## CRISPR activation of TSG-6 versus non-targeting control: extracellular vesicle proteins from human ASC52telo mesenchymal stem cells

Both groups of ASC52telo cells, an hTERT-immortalized human adipose mesenchymal stem cell line, carry a dCas9-based transcriptional activation (CRISPR-SAM) system. In one group the guide targets the TNFAIP6 promoter; in the control group the guide is non-targeting. TNFAIP6 encodes TSG-6, a secreted hyaluronan-binding protein that dampens inflammation. Vesicles were pelleted by ultracentrifugation from 48-hour serum-free conditioned medium.

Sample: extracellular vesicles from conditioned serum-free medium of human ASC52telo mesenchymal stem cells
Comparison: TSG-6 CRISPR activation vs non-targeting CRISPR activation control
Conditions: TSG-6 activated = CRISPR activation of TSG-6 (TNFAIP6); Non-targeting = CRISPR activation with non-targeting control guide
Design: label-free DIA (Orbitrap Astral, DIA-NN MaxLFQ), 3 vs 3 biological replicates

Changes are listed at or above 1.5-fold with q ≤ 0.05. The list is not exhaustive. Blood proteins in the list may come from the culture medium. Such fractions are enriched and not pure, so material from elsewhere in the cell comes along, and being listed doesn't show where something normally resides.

Of 3442 proteins tested, 1 was higher and none lower in “TSG-6 activated” than in “Non-targeting”.

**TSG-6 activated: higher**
gene	factor	replicates agreeing
TNFAIP6	51x	3/3

The targeted protein, TSG-6, rises about fiftyfold in the vesicles and is the one protein listed as changed under the strict test used here. Smaller changes in other proteins that fall below this threshold are not ruled out.